## CL 74:3

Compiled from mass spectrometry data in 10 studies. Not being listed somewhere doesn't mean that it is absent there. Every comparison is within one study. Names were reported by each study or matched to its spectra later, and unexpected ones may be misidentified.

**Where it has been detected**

sciatic nerve (Mus musculus)	3 studies
kidney (Mus musculus)	2 studies
Huh7 cells (Homo sapiens)	1 study
BT-549 cells (Homo sapiens)	1 study
A375 cells (Homo sapiens)	1 study
retina (Mus musculus)	1 study
blood plasma (Mus musculus)	1 study
dorsal root ganglion (Mus musculus)	1 study
skeletal muscle (Mus musculus)	1 study
distal colon (Rattus norvegicus)	1 study

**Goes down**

10 days after rotator cuff tear vs before tear, in left supraspinatus muscle of rats: 1.6x (n=5)